== PE 18:1_22:2 ==

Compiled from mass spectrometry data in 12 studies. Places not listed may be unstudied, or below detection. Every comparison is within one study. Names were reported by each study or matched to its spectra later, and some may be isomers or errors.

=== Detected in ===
  A549 cells (Homo sapiens); 2 studies
  bone marrow-derived macrophages (Mus musculus); 2 studies
  K562 cells (Homo sapiens); 1 study
  blood plasma (Homo sapiens); 1 study
  A549 cells (Homo sapiens with Rickettsia parkeri); 1 study
  MCF-7 cells (Homo sapiens); 1 study
  T-47D cells (Homo sapiens); 1 study
  PANC-1 cells (Homo sapiens); 1 study
  MIA PaCa-2 cells (Homo sapiens); 1 study
  Hep3B cells (Homo sapiens); 1 study
  RCC4 cells (Homo sapiens); 1 study
  dorsolateral prefrontal cortex (Homo sapiens); 1 study
  embryonic fibroblasts (Mus musculus); 1 study

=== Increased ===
  TLR7 ligand (48 h) vs untreated [bone marrow-derived macrophages differentiated in culture from C57BL/6J mice]: 1.6x (n=4)
  interferon-gamma vs untreated, in IFNAR knockout cells [bone marrow-derived macrophages from C57BL/6J mice, IFNAR knockout]: 1.9x (n=4)

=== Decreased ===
  giredestrant (7 days) vs DMSO [human MCF-7 breast cancer cells]: 1.6x (n=4)
  giredestrant (14 days) vs DMSO [human MCF-7 breast cancer cells]: 1.7x (n=4)
  giredestrant (1 nM, 7 days) vs DMSO [human MCF-7 breast cancer cells]: 2.2x (n=4)
  giredestrant plus palbociclib (7 days) vs DMSO [human MCF-7 breast cancer cells]: 1.9x (n=4)